== Os04g0663100 (Os04g0663100 protein), Oryza sativa ==

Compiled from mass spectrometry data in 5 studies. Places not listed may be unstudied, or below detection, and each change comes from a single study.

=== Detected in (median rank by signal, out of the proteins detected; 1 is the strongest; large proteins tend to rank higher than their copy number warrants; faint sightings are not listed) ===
- leaf  no. 1800 of 7700 (2 studies, 1400 to 2100)
- shoot (Oryza sativa with Rhizoctonia solani)  no. 1500 of 4300 (1 study)
- shoot  no. 1600 of 4300 (1 study)
- seedling  no. 1900 of 4200 (1 study)
- seed  no. 2600 of 6000 (1 study)

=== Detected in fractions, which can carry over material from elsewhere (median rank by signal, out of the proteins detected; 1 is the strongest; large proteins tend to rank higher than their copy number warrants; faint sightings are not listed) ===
- leaf sheath, plasma membrane  no. 120 of 1900 (1 study)
- shoot, extracellular vesicles  no. 470 of 3900 (1 study)
- shoot, extracellular vesicles (Oryza sativa with Rhizoctonia solani)  no. 470 of 3300 (1 study)